**SNX3 (Sorting nexin-3) in Felis catus [A0A337SAT1]**

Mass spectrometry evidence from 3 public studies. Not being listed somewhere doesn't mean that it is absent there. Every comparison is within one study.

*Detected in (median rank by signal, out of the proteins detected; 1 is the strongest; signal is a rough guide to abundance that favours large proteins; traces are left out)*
* connective tissue — #280 of 1800 (1 study)
* renal cortex — #870 of 2600 (1 study)
* renal medulla — #860 of 2400 (1 study)
* skeletal muscle — #830 of 2100 (1 study)
* oocytes — #1400 of 3200 (1 study)